## PP_4855 – Osmotically-inducible lipoprotein OsmE in Pseudomonas putida [Q88DH0]

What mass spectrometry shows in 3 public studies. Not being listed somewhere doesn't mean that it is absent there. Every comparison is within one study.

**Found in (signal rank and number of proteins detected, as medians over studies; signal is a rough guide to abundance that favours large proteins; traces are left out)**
- cultured cells | rank 1300 of 3200 (2 studies, 860 to 1800)

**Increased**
- 24 h vs 8 h in deepwell plates [Pseudomonas putida KT2440 engineered strain 2595]: quantified only in deepwell 24 h (n=3)
- 48 h vs 8 h in deepwell plates [Pseudomonas putida KT2440 engineered strain 2595]: quantified only in deepwell 48 h (n=3)
- 24 h vs 8 h in tubes [Pseudomonas putida KT2440 engineered strain 2595]: 5.5x (n=3)
- 48 h vs 8 h in tubes [Pseudomonas putida KT2440 engineered strain 2595]: 13x (n=3)
- 0.2 mM NaF vs no NaF in crcB deletion [Pseudomonas putida KT2440 cells in early exponential growth]: 1.6x (n=3)